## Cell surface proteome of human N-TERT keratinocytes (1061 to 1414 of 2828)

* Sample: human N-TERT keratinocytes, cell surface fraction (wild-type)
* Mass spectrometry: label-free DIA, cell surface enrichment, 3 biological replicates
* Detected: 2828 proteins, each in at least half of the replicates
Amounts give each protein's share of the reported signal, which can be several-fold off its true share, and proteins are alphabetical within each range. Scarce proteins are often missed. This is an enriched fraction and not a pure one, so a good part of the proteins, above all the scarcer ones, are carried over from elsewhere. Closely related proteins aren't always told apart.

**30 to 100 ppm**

| symbol | known location |
| --- | --- |
| ABCC5 | basolateral cell membrane and Golgi |
| ABCD3 | peroxisome |
| ACAD11 | peroxisome and mitochondrion |
| ACBD3 | Golgi and mitochondrion |
| ACOX1 | peroxisome |
| ACSF2 | mitochondrion |
| ACVR1 | membrane |
| ADAM23 | cell membrane and secreted |
| ADGRG1 | cell membrane and secreted |
| ADGRG6 | cell membrane |
| ADGRL2 | postsynaptic cell membrane |
| ADRM1 | cytoplasm and nucleus |
| AFDN | cell junction and adherens junction |
| AGK | mitochondrion |
| AGPAT1 | endoplasmic reticulum |
| AHCYL1/AHCYL2 | endoplasmic reticulum and cytoplasm |
| AK3 | mitochondrion |
| ALDH1A3 | cytoplasm |
| ALDH1B1 | mitochondrion |
| ALDH4A1 | mitochondrion |
| ALG11 | endoplasmic reticulum |
| ALG2 | endoplasmic reticulum |
| ANKFY1 | cytoplasm and endosome membrane |
| ANO10 | cell membrane |
| ANTXR2 | cell membrane and endoplasmic reticulum |
| ANXA6 | cytoplasm and melanosome |
| ANXA7 |  |
| AP1B1 | Golgi and cytoplasmic vesicle |
| AP1G2 | Golgi and cytoplasmic vesicle membrane |
| AP2A1 | cell membrane and membrane |
| AP2B1/AP1B1 | cell membrane and membrane |
| AP2M1 | cell membrane and membrane |
| AP2S1 | cell membrane and membrane |
| AP3B1 | cytoplasmic vesicle and clathrin-coated vesicle membrane |
| APOL2 | cytoplasm |
| ARCN1 | cytoplasm and Golgi |
| ARF3/ARF1 | Golgi and cytoplasm |
| ARF5 | Golgi and cytoplasm |
| ARF6 | cytoplasm and cytosol |
| ARHGEF1 | cytoplasm and membrane |
| ARL6IP5 | endoplasmic reticulum and cell membrane |
| ARPC2 | cytoplasm and cytoskeleton |
| ARVCF | cell junction and adherens junction |
| ATP11C | cell membrane and endoplasmic reticulum |
| ATP6AP1 | endoplasmic reticulum and cytoplasmic vesicle |
| ATP6AP2 | endoplasmic reticulum and lysosome |
| ATP6V1H | cytoplasmic vesicle and clathrin-coated vesicle membrane |
| AUP1 | endoplasmic reticulum and lipid droplet |
| BAG3 | nucleus and cytoplasm |
| BICD2 | Golgi and cytoplasm |
| BTN3A1 | cell membrane |
| CACHD1 | membrane |
| CAPG | nucleus and cytoplasm |
| CASK | nucleus and cytoplasm |
| CAVIN3 | cytoplasm and membrane |
| CCAR2 | nucleus and cytoplasm |
| CCNY | cell membrane and nucleus |
| CCT2 | cytoplasm |
| CCT5 | cytoplasm and cytoskeleton |
| CDC42EP1 | endomembrane system and cytoplasm |
| CDH10 | cell membrane |
| CDK2 | cytoplasm and cytoskeleton |
| CDSN | secreted |
| CELSR1 | cell membrane |
| CLPB | mitochondrion |
| CLTA | cytoplasmic vesicle membrane and membrane |
| CNNM3 | cell membrane |
| COL16A1 | secreted and extracellular space |
| COL4A2 | secreted and extracellular space |
| COPB1 | cytoplasm and Golgi |
| COPZ1 | cytoplasm and Golgi |
| COX4I1 | mitochondrion |
| CRELD1 | membrane |
| CROT | peroxisome |
| CSNK1G2/CSNK1G1/CSNK1G3 | cytoplasm and cell cortex |
| CSNK2A2 | nucleus and cytoplasm |
| CTBP2 | nucleus and synapse |
| CTNNBL1 | nucleus and cytoplasm |
| CTSD | lysosome and melanosome |
| CYB5A | endoplasmic reticulum and microsome membrane |
| CYB5B | mitochondrion |
| CYP2S1 | endoplasmic reticulum and microsome membrane |
| CYP4F11 | endoplasmic reticulum and microsome membrane |
| DAD1 | endoplasmic reticulum |
| DBNL | cytoplasm and cytoskeleton |
| DCTN1 | cytoplasm and cytoskeleton |
| DCTN2 | cytoplasm and cytoskeleton |
| DDB1 | cytoplasm and nucleus |
| DDX6 | cytoplasm and p-body |
| DHX15 | nucleus and nucleolus |
| DISP2 | membrane |
| DLST | mitochondrion and nucleus |
| DNAJB2 | cytoplasm and nucleus |
| DNM1L | cytoplasm and cytosol |
| DNMBP | cytoplasm and Golgi |
| DPP4 | secreted and cell membrane |
| DYNC1LI2 | cytoplasm and cytoskeleton |
| EARS2 | mitochondrion |
| ECH1 | mitochondrion and peroxisome |
| ECHS1 | mitochondrion |
| ECI2 | mitochondrion and peroxisome |
| EFNA3 | cell membrane |
| EIF4B |  |
| EIF4G1 | cytoplasm and nucleus |
| ELFN2 | membrane |
| ENTPD2 | cell membrane and endoplasmic reticulum |
| EOGT | endoplasmic reticulum |
| EPN2 | cytoplasm and cytoplasmic vesicle |
| ERBIN | cell junction and hemidesmosome |
| ERGIC3 | endoplasmic reticulum and Golgi |
| EWSR1 | nucleus and cytoplasm |
| EXD2 | mitochondrion and nucleus |
| FAM171A2 | membrane |
| FASTKD5 | mitochondrion |
| FBXO2 | cytoplasm and microsome membrane |
| FHL3 | nucleus and cytoplasm |
| FKBP14 | endoplasmic reticulum |
| FRMD6 | cytoplasm and cell membrane |
| FSCN1 | cytoplasm and cytosol |
| FUBP1 | nucleus |
| FZD1 | cell membrane |
| FZD2 | membrane and cell membrane |
| GALNT3 | Golgi |
| GAPVD1 | membrane and endosome |
| GARS1 | cytoplasm and cell projection |
| GJA1 | cell membrane and cell junction |
| GLG1 | Golgi and cytoplasm |
| GLO1 |  |
| GMPS | cytoplasm and cytosol |
| GNA11 | cell membrane and cytoplasm |
| GNAQ | cell membrane and Golgi |
| GOLGA2 | Golgi and endoplasmic reticulum |
| GORASP2 | Golgi and endoplasmic reticulum |
| GPAA1 | endoplasmic reticulum |
| GPC4 | cell membrane and secreted |
| GPX1 | cytoplasm and mitochondrion |
| GSN | cytoplasm and cytoskeleton |
| GSTP1 | cytoplasm and mitochondrion |
| H4C1 | nucleus and chromosome |
| HCCS | mitochondrion and membrane |
| HDAC1/HDAC2 | nucleus |
| HGS | cytoplasm and early endosome membrane |
| HNRNPD | nucleus and cytoplasm |
| HNRNPH2 | nucleus and nucleoplasm |
| HNRNPM | nucleus and nucleolus |
| HPCAL1 | membrane |
| HSD17B12 | endoplasmic reticulum |
| HYAL2 | cell membrane |
| IFI16 | nucleus and cytoplasm |
| IGFBP7 | secreted |
| IL10RB | membrane |
| IL6ST | cell membrane and secreted |
| IMPDH2 | cytoplasm and nucleus |
| INPP5K | endoplasmic reticulum and cytoplasm |
| IPO7 | cytoplasm and nucleus |
| ISCU | mitochondrion and cytoplasm |
| JAG2 | membrane |
| JPT2 | cytoplasm and nucleus |
| KDF1 | cytoplasm and cell junction |
| KIF5B | cytoplasm and cytoskeleton |
| KRT8 | cytoplasm and nucleus |
| KTN1 | endoplasmic reticulum |
| LAP3 | cytoplasm |
| LARP1 | cytoplasm and cytoplasmic granule |
| LARS1 | cytoplasm |
| LBR | nucleus and endoplasmic reticulum |
| LCLAT1 | endoplasmic reticulum |
| LONP1 | mitochondrion |
| LPCAT4 | endoplasmic reticulum |
| LRFN4 | membrane |
| LRP4 | cell membrane |
| LRP8 | cell membrane and secreted |
| LRPAP1 | rough endoplasmic reticulum lumen and endoplasmic reticulum |
| LUZP1 | cytoplasm and cytoskeleton |
| LYPLA1 | cytoplasm and cell membrane |
| MAPK1 | cytoplasm and cytoskeleton |
| MCCC2 | mitochondrion |
| MCM4 | nucleus and chromosome |
| ME2 | mitochondrion |
| MFN2 | mitochondrion |
| MOGS | endoplasmic reticulum |
| MPP7 | membrane and lateral cell membrane |
| MSH6 | nucleus and chromosome |
| MTX1 | membrane and mitochondrion |
| MYADM | membrane |
| MYCBP | cytoplasm and nucleus |
| MYH10 | cell projection and lamellipodium |
| NAP1L1 | nucleus and melanosome |
| NARS1 | cytoplasm |
| NASP | cytoplasm and nucleus |
| NCBP1 | nucleus and cytoplasm |
| NDRG1 | cytoplasm and cytosol |
| NDUFA4 | mitochondrion |
| NIBAN2 | cytoplasm and cytosol |
| NIPSNAP1 | mitochondrion |
| NLGN4Y | cell membrane and postsynaptic density membrane |
| NOLC1 | nucleus and nucleolus |
| NPM3 | nucleus and nucleolus |
| NT5DC2 | cytoplasm |
| NT5DC3 |  |
| NUP107 | nucleus and nuclear pore complex |
| NUP35 | nucleus and nuclear pore complex |
| OCLN | cell membrane and cell junction |
| OGDH | mitochondrion and nucleus |
| OLFML2A | secreted |
| OXSR1 | cytoplasm |
| PABPC1 | cytoplasm and stress granule |
| PAICS |  |
| PARD3 | cytoplasm and endomembrane system |
| PARD6G | cytoplasm and cell membrane |
| PCK2 | mitochondrion |
| PCYT1A | cytoplasm and cytosol |
| PDIA5 | endoplasmic reticulum |
| PDK1 | mitochondrion |
| PFKP | cytoplasm |
| PGK1 | cytoplasm and cytosol |
| PHLDA2 | cytoplasm and membrane |
| PICALM | cell membrane and membrane |
| PKP1 | cell junction and desmosome |
| PLA2R1 | cell membrane and secreted |
| PLCD3 | membrane and cytoplasm |
| PLEKHA5 | cytoplasm |
| PLEKHG3 | cytoplasm and cytoskeleton |
| PLXNB3 | cell membrane |
| POLDIP2 | mitochondrion and nucleus |
| PPL | cell junction and desmosome |
| PPOX | mitochondrion |
| PRPF19 | nucleus and nucleoplasm |
| PSMA6 | cytoplasm and nucleus |
| PSMB1 | cytoplasm and nucleus |
| PSMC1 | cytoplasm and nucleus |
| PSMD2 |  |
| PSMD3 |  |
| PSME1 |  |
| PYGB |  |
| QARS1 | cytoplasm and cytosol |
| QKI | nucleus and cytoplasm |
| RAB11FIP5 | cytoplasm and recycling endosome membrane |
| RAB13 | cell membrane and cytoplasmic vesicle membrane |
| RAB27A | membrane and melanosome |
| RAB31/RAB22A | Golgi and early endosome |
| RAB4A | membrane and cytoplasm |
| RAB8B | cell membrane and cytoplasmic vesicle |
| RANGAP1 | cytoplasm and nucleus |
| RBM25 | nucleus and cytoplasm |
| RBM4 | nucleus and nucleolus |
| RDH13 | mitochondrion |
| RDH14 |  |
| RFTN1 | cell membrane and cytoplasm |
| RGMB | cell membrane and membrane raft |
| RHOG | cell membrane |
| RHOT1 | mitochondrion |
| RPL19 | cytoplasm |
| RPS11 | cytoplasm and nucleus |
| RPS12 | cytoplasm and nucleus |
| RPS14 | cytoplasm and nucleus |
| RPS16 | cytoplasm and nucleus |
| RPS20 | cytoplasm |
| RPS8 | cytoplasm and membrane |
| RPSA | cell membrane and cytoplasm |
| RRAGA | cytoplasm and nucleus |
| RTN4RL1 | cell membrane and membrane raft |
| S100A8 | secreted and cytoplasm |
| SARG | cytoplasm |
| SCAMP2 | Golgi and recycling endosome membrane |
| SCD5 | endoplasmic reticulum |
| SCFD1 | cytoplasm and endoplasmic reticulum |
| SDHA | mitochondrion |
| SDHB | mitochondrion |
| SEC13 | cytoplasmic vesicle and copii-coated vesicle membrane |
| SEC16A | endoplasmic reticulum and Golgi |
| SEC23B | cytoplasmic vesicle and copii-coated vesicle membrane |
| SEC23IP | cytoplasmic vesicle and copii-coated vesicle membrane |
| SEC61B | endoplasmic reticulum |
| SEMA7A | cell membrane |
| SEPTIN9 | cytoplasm and cytoskeleton |
| SERPINB7 | cytoplasm |
| SERPINE1 | secreted |
| SGCE | cell membrane and sarcolemma |
| SGPP1 | endoplasmic reticulum and cell membrane |
| SH3BP4 | membrane and clathrin-coated pit |
| SH3GLB1 | cytoplasm and Golgi |
| SH3GLB2 | cytoplasm |
| SH3TC1 |  |
| SHC1 | cytoplasm and cell junction |
| SLC25A22 | mitochondrion |
| SLC26A2 | cell membrane and apical cell membrane |
| SLC2A9 | cell membrane and basolateral cell membrane |
| SLC31A1 | cell membrane and early endosome membrane |
| SLC8A1 | cell membrane |
| SLMAP | cell membrane and sarcolemma |
| SMAD2 | cytoplasm and nucleus |
| SNRPD3 | cytoplasm and cytosol |
| SNX27 | early endosome membrane and cytoplasm |
| SNX3 | early endosome and cytoplasmic vesicle |
| SPECC1 | nucleus and membrane |
| SPRY4 | cytoplasm and cell projection |
| SQLE | microsome membrane and endoplasmic reticulum |
| SQSTM1 | cytoplasmic vesicle and autophagosome |
| SRP54 | nucleus and cytoplasm |
| SRP68 | cytoplasm and nucleus |
| SRSF10 | nucleus and cytoplasm |
| SRSF6 | nucleus |
| SSB | nucleus |
| SSRP1 | nucleus and nucleolus |
| STAM2 | cytoplasm and early endosome membrane |
| STAT3 | cytoplasm and nucleus |
| STIM1 | cell membrane and endoplasmic reticulum |
| STK11IP | cytoplasm |
| STK26/STK24 | cytoplasm and Golgi |
| STX17 | endoplasmic reticulum and smooth endoplasmic reticulum membrane |
| STX4 | cell membrane and cell projection |
| SUB1 | nucleus |
| SUCLA2 | mitochondrion |
| SUCLG1 | mitochondrion |
| SYTL1 | cell membrane |
| TBRG4 | mitochondrion |
| TGFB1 | secreted and extracellular space |
| TGFBR1 | cell membrane and cell junction |
| TIMM8A | mitochondrion |
| TJP1 | cell membrane and cell junction |
| TJP2 | cell junction and adherens junction |
| TM9SF1 | lysosome and cytoplasmic vesicle |
| TMEM192 | lysosome and late endosome |
| TMEM205 | membrane |
| TMEM87A | cell membrane and Golgi |
| TMPO | nucleus and chromosome |
| TMUB1 | membrane and postsynaptic cell membrane |
| TMX3 | endoplasmic reticulum |
| TNFSF9 | membrane |
| TNPO1 | cytoplasm and nucleus |
| TOLLIP | cytoplasm and endosome |
| TOM1L2 |  |
| TPI1 | cytoplasm |
| TRAP1 | mitochondrion |
| TRIM25 | cytoplasm and stress granule |
| TSG101 | cytoplasm and early endosome membrane |
| TTN | cytoplasm and nucleus |
| TUBB2A | cytoplasm and cytoskeleton |
| U2AF2 | nucleus |
| UBE2L3 | nucleus and cytoplasm |
| UBE4A | cytoplasm |
| UBR5 | nucleus and cytoplasm |
| UGDH |  |
| UGGT2/UGGT1 | endoplasmic reticulum |
| USP9X | cytoplasm and cytosol |
| VPS4A | late endosome membrane and midbody |
| WDFY1 | early endosome |
| XPO4 | cytoplasm and nucleus |
| XXYLT1 | endoplasmic reticulum |
| YWHAE | nucleus and cytoplasm |
| YWHAH |  |
| ZFPL1 | Golgi |
| ZYX | cytoplasm and cytoskeleton |